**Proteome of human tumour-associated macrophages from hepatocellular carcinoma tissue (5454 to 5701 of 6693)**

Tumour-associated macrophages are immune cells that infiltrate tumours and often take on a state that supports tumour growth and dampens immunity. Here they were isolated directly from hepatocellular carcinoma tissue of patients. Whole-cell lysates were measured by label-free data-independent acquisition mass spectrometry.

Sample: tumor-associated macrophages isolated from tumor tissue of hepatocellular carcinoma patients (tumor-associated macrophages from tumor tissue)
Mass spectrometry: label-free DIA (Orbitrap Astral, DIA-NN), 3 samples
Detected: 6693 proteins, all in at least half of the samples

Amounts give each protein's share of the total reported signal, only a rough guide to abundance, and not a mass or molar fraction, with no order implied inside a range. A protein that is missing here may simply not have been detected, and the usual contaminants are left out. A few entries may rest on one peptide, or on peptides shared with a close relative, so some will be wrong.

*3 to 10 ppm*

| gene | protein |
| --- | --- |
| ACTR8 | Actin-related protein 8 |
| ADA | adenosine deaminase |
| ANAPC13 | Anaphase-promoting complex subunit 13 |
| APBB2 | Amyloid beta precursor protein binding family B member 2 |
| ARL15 | ADP-ribosylation factor-like protein 15 |
| ARNT | Aryl hydrocarbon receptor nuclear translocator |
| ATN1 | Atrophin-1 |
| BCR | Breakpoint cluster region protein |
| BNIP3L | BCL2/adenovirus E1B 19 kDa protein-interacting protein 3-like |
| BORCS7 | BLOC-1-related complex subunit 7 |
| BRMS1 | Breast cancer metastasis-suppressor 1 |
| C11orf58 | Small acidic protein |
| C19orf53 | Leydig cell tumor 10 kDa protein homolog |
| CAMK2G | Calcium/calmodulin-dependent protein kinase type II subunit gamma |
| CASP8 | Caspase 8 |
| CCDC141 | Coiled-coil domain-containing protein 141 |
| CCDC88C | Protein Daple |
| CCM2 | Cerebral cavernous malformations 2 protein |
| CD40 | Tumor necrosis factor receptor superfamily member 5 |
| CD68 | Macrosialin |
| CEMIP | Cell migration-inducing and hyaluronan-binding protein |
| CFAP298 | Cilia- and flagella-associated protein 298 |
| CFAP52 | Cilia- and flagella-associated protein 52 |
| CGREF1 | Cell growth regulator with EF hand domain protein 1 |
| CHAF1A | Chromatin assembly factor 1 subunit A |
| CHAF1B | Chromatin assembly factor 1 subunit B |
| CHPF2 | Chondroitin sulfate glucuronyltransferase |
| CHUK | Inhibitor of nuclear factor kappa-B kinase subunit alpha |
| CNOT10 | CCR4-NOT transcription complex subunit 10 |
| CNOT7 | CCR4-NOT transcription complex subunit 7 |
| COG2 | Conserved oligomeric Golgi complex subunit 2 |
| COP1 | E3 ubiquitin-protein ligase COP1 |
| COQ10B | Coenzyme Q-binding protein COQ10 homolog B, mitochondrial |
| CRLF3 | Cytokine receptor-like factor 3 |
| CRTC1 | CREB-regulated transcription coactivator 1 |
| CSNK1G2 | Casein kinase I isoform gamma-2 |
| CWC25 | Pre-mRNA-splicing factor CWC25 homolog |
| CYP20A1 | Cytochrome P450 20A1 |
| DACT3 | Dapper homolog 3 |
| DCAF10 | DDB1- and CUL4-associated factor 10 |
| DDAH1 | N(G),N(G)-dimethylarginine dimethylaminohydrolase 1 |
| DDX20 | Probable ATP-dependent RNA helicase DDX20 |
| DDX55 | ATP-dependent RNA helicase DDX55 |
| DGCR8 | Microprocessor complex subunit DGCR8 |
| DHRS9 | Dehydrogenase/reductase SDR family member 9 |
| DIPK1B | Divergent protein kinase domain 1B |
| DNAJB14 | DnaJ homolog subfamily B member 14 |
| DNAJB2 | DnaJ homolog subfamily B member 2 |
| DNAJC16 | DnaJ homolog subfamily C member 16 |
| DOCK9 | Dedicator of cytokinesis 9 |
| DOHH | Deoxyhypusine hydroxylase |
| DPH2 | 2-(3-amino-3-carboxypropyl)histidine synthase subunit 2 |
| DTD1 | D-aminoacyl-tRNA deacylase 1 |
| EEF1AKMT2 | EEF1A lysine methyltransferase 2 |
| ELF2 | ETS-related transcription factor Elf-2 |
| ELMOD2 | ELMO domain-containing protein 2 |
| ESS2 | Splicing factor ESS-2 homolog |
| EXOC2 | Exocyst complex component 2 |
| EXOC4 | Exocyst complex component 4 |
| F8A1 | 40-kDa huntingtin-associated protein |
| FAM118B | Protein FAM118B |
| FAM120B | Constitutive coactivator of peroxisome proliferator-activated receptor gamma |
| FBXO38 | F-box only protein 38 |
| FGFR1 | Fibroblast growth factor receptor 1 |
| FOCAD | Focadhesin |
| FRA10AC1 | Protein FRA10AC1 |
| GCFC2 | Intron Large complex component GCFC2 |
| GLIPR1 | Glioma pathogenesis-related protein 1 |
| GLRX | Glutaredoxin-1 |
| GLTP | Glycolipid transfer protein |
| GNG12 | Guanine nucleotide-binding protein G(I)/G(S)/G(O) subunit gamma-12 |
| GPAA1 | Glycosylphosphatidylinositol anchor attachment 1 |
| GPAT3 | Glycerol-3-phosphate acyltransferase 3 |
| GPATCH1 | G patch domain-containing protein 1 |
| GPR137B | Integral membrane protein GPR137B |
| GRAMD1A | Protein Aster-A |
| GRXCR1 | Glutaredoxin domain-containing cysteine-rich protein 1 |
| GSDME | Gasdermin-E |
| GTPBP3 | 5-taurinomethyluridine-[tRNA] synthase subunit GTPB3, mitochondrial |
| H3BN98 | 40S ribosomal protein S15a |
| HMGN3 | High mobility group nucleosome-binding domain-containing protein 3 |
| HMX3 | Homeobox protein HMX3 |
| HUS1 | Checkpoint protein HUS1 |
| IFT20 | Intraflagellar transport protein 20 homolog |
| IGFBP7 | Insulin-like growth factor-binding protein 7 |
| IKBKB | Inhibitor of nuclear factor kappa-B kinase subunit beta |
| ING1 | Inhibitor of growth protein 1 |
| INPP1 | Inositol polyphosphate 1-phosphatase |
| INSR | Insulin receptor |
| IRF5 | Interferon regulatory factor 5 |
| ITCH | E3 ubiquitin-protein ligase Itchy homolog |
| ITPKB | Inositol-trisphosphate 3-kinase B |
| ITPR2 | Inositol 1,4,5-trisphosphate-gated calcium channel ITPR2 |
| KDM1B | Lysine-specific histone demethylase 2 |
| KDM3A | Lysine-specific demethylase 3A |
| KDM6A | Lysine-specific demethylase 6A |
| KIF22 | Kinesin-like protein KIF22 |
| KLF4 | Krueppel-like factor 4 |
| KLHL20 | Kelch-like protein 20 |
| KRTCAP2 | Dolichyl-diphosphooligosaccharide--protein glycosyltransferase subunit KCP2 |
| L3MBTL2 | Lethal(3)malignant brain tumor-like protein 2 |
| LARP4 | La-related protein 4 |
| LDHD | Probable D-lactate dehydrogenase, mitochondrial |
| LMO4 | LIM domain transcription factor LMO4 |
| MAML2 | Mastermind-like protein 2 |
| MAP1B | Microtubule-associated protein 1B |
| MARF1 | Meiosis regulator and mRNA stability factor 1 |
| MCM3AP | Germinal-center associated nuclear protein |
| MCOLN1 | Mucolipin-1 |
| MED14 | Mediator of RNA polymerase II transcription subunit 14 |
| MED7 | Mediator of RNA polymerase II transcription subunit 7 |
| MEMO1 | Protein MEMO1 |
| MEN1 | Menin |
| Mgu | Uroporphyrinogen-III synthase |
| MMP24OS | Protein MMP24OS |
| MMTAG2 | Multiple myeloma tumor-associated protein 2 |
| MOB4 | MOB-like protein phocein |
| MOV10 | Helicase MOV-10 |
| MRM1 | rRNA methyltransferase 1, mitochondrial |
| MRM2 | rRNA methyltransferase 2, mitochondrial |
| MSL1 | Male-specific lethal 1 homolog |
| MT-CO1 | Cytochrome c oxidase subunit 1 |
| MTFR1 | Mitochondrial fission regulator 1 |
| MTG2 | Mitochondrial ribosome-associated GTPase 2 |
| MTX3 | Metaxin-3 |
| MVK | Mevalonate kinase |
| NDC1 | Nucleoporin NDC1 |
| NEK6 | Serine/threonine-protein kinase Nek6 |
| NEMP1 | Nuclear envelope integral membrane protein 1 |
| NFATC2IP | NFATC2-interacting protein |
| NMT2 | Glycylpeptide N-tetradecanoyltransferase 2 |
| NQO2 | Ribosyldihydronicotinamide dehydrogenase [quinone] |
| NR2C2 | Nuclear receptor subfamily 2 group C member 2 |
| NSMCE3 | Non-structural maintenance of chromosomes element 3 homolog |
| NUBP2 | Cytosolic Fe-S cluster assembly factor NUBP2 |
| NUDT16 | U8 snoRNA-decapping enzyme |
| NUDT18 | 8-oxo-dGDP phosphatase NUDT18 |
| OAF | Out at first protein homolog |
| ORC5 | Origin recognition complex subunit 5 |
| PARP9 | Protein mono-ADP-ribosyltransferase PARP9 |
| PCNX2 | Pecanex-like protein 2 |
| PELO | Protein pelota homolog |
| PEX11B | Peroxisomal membrane protein 11B |
| PEX5 | Peroxisomal targeting signal 1 receptor |
| PHF1 | PHD finger protein 1 |
| PIAS1 | E3 SUMO-protein ligase PIAS1 |
| PLA2G4C | Cytosolic phospholipase A2 gamma |
| PLOD2 | procollagen-lysine 5-dioxygenase |
| PLXNA1 | Plexin-A1 |
| PNMA6F | Paraneoplastic antigen Ma6F |
| POLR3C | DNA-directed RNA polymerase III subunit RPC3 |
| POLR3F | DNA-directed RNA polymerase III subunit RPC6 |
| POMGNT1 | Protein O-linked-mannose beta-1,2-N-acetylglucosaminyltransferase 1 |
| POU2F2 | POU domain protein |
| PPM1L | Protein phosphatase 1L |
| PRPSAP2 | Phosphoribosyl pyrophosphate synthase-associated protein 2 |
| PSME4 | Proteasome activator complex subunit 4 |
| PYGO2 | Pygopus homolog 2 |
| RAB2B | Ras-related protein Rab-2B |
| RASAL2 | RAS protein activator like 2 |
| RBCK1 | RanBP-type and C3HC4-type zinc finger-containing protein 1 |
| RELB | Transcription factor RelB |
| RFXAP | Regulatory factor X-associated protein |
| RGPD4 | RanBP2-like and GRIP domain-containing protein 4 |
| RHBDF1 | Inactive rhomboid protein 1 |
| RIC8A | Chaperone Ric-8A |
| RIMOC1 | RAB7A-interacting MON1-CCZ1 complex subunit 1 |
| RINT1 | RAD50-interacting protein 1 |
| RMC1 | Regulator of MON1-CCZ1 complex |
| RNF220 | E3 ubiquitin-protein ligase RNF220 |
| RWDD4 | RWD domain-containing protein 4 |
| SBNO1 | Protein strawberry notch homolog 1 |
| SDCCAG8 | Serologically defined colon cancer antigen 8 |
| SEC11C | Signal peptidase complex catalytic subunit SEC11C |
| SELENOS | Selenoprotein S |
| SERINC1 | Serine incorporator 1 |
| SETDB1 | Histone-lysine N-methyltransferase SETDB1 |
| SH3BP2 | SH3 domain-binding protein 2 |
| SHROOM3 | Protein Shroom3 |
| SIRT3 | NAD-dependent protein deacetylase sirtuin-3, mitochondrial |
| SLC16A1 | Monocarboxylate transporter 1 |
| SLC25A15 | Mitochondrial ornithine transporter 1 |
| SLC25A31 | ADP/ATP translocase 4 |
| SLC25A44 | Solute carrier family 25 member 44 |
| SLC25A51 | Mitochondrial nicotinamide adenine dinucleotide transporter SLC25A51 |
| SLC27A2 | Long-chain fatty acid transport protein 2 |
| SLC7A1 | High affinity cationic amino acid transporter 1 |
| SLC7A6OS | Probable RNA polymerase II nuclear localization protein SLC7A6OS |
| SMPD4 | Sphingomyelin phosphodiesterase 4 |
| SNX17 | Sorting nexin-17 |
| SNX33 | Sorting nexin-33 |
| SP140L | Nuclear body protein SP140-like protein |
| SSNA1 | Microtubule nucleation factor SSNA1 |
| STAB1 | Stabilin-1 |
| STARD4 | StAR-related lipid transfer protein 4 |
| STK38L | Serine/threonine-protein kinase 38-like |
| STX8 | Syntaxin-8 |
| SUDS3 | Sin3 histone deacetylase corepressor complex component SDS3 |
| SYNJ2 | Synaptojanin-2 |
| SYNRG | Synergin gamma |
| TAF2 | Transcription initiation factor TFIID subunit 2 |
| TCEAL1 | Transcription elongation factor A protein-like 1 |
| THAP4 | Peroxynitrite isomerase THAP4 |
| THEMIS2 | Protein THEMIS2 |
| TMED1 | Transmembrane emp24 domain-containing protein 1 |
| TMEM177 | Transmembrane protein 177 |
| TMEM270 | Transmembrane protein 270 |
| TPRG1L | Tumor protein p63-regulated gene 1-like protein |
| TREM2 | Triggering receptor expressed on myeloid cells 2 |
| TREX1 | Three-prime repair exonuclease 1 |
| TRGC2 | T cell receptor gamma constant 2 |
| TRIM8 | E3 ubiquitin-protein ligase TRIM8 |
| TRIP4 | Activating signal cointegrator 1 |
| TRMT61B | tRNA (adenine(58)-N(1))-methyltransferase, mitochondrial |
| TSR2 | Pre-rRNA-processing protein TSR2 homolog |
| TTC17 | Tetratricopeptide repeat protein 17 |
| TTC9C | Tetratricopeptide repeat protein 9C |
| TXNDC9 | Thioredoxin domain-containing protein 9 |
| TYK2 | Tyrosine-protein kinase |
| UBE2E3 | Ubiquitin-conjugating enzyme E2 E3 |
| UBE2F | NEDD8-conjugating enzyme UBE2F |
| UBE2H | Ubiquitin-conjugating enzyme E2 H |
| UBE2S | Ubiquitin-conjugating enzyme E2 S |
| UBXN6 | UBX domain-containing protein 6 |
| UGCG | Ceramide glucosyltransferase |
| UHRF2 | E3 ubiquitin-protein ligase UHRF2 |
| UPF3B | Regulator of nonsense transcripts 3B |
| USE1 | Vesicle transport protein USE1 |
| USP9X | ubiquitinyl hydrolase 1 |
| VHL | von Hippel-Lindau disease tumor suppressor |
| VPS9D1 | VPS9 domain-containing protein 1 |
| WASHC5 | WASH complex subunit 5 |
| WDR13 | WD repeat-containing protein 13 |
| WDR83 | WD repeat domain-containing protein 83 |
| WDTC1 | WD and tetratricopeptide repeats protein 1 |
| XPO7 | Exportin-7 |
| YIPF6 | Protein YIPF6 |
| ZBBX | Zinc finger B-box domain-containing protein 1 |
| ZC3H6 | Zinc finger CCCH domain-containing protein 6 |
| ZCCHC17 | Zinc finger CCHC domain-containing protein 17 |
| ZCCHC9 | Zinc finger CCHC domain-containing protein 9 |
| ZDHHC13 | Palmitoyltransferase ZDHHC13 |
| ZFAND6 | AN1-type zinc finger protein 6 |
| ZFYVE16 | Zinc finger FYVE domain-containing protein 16 |
| ZNF217 | Zinc finger protein 217 |
| ZNF512B | Zinc finger protein 512B |
| ZNF579 | Zinc finger protein 579 |
| ZNG1A | Zn regulated GTPase metalloprotein activator 1A |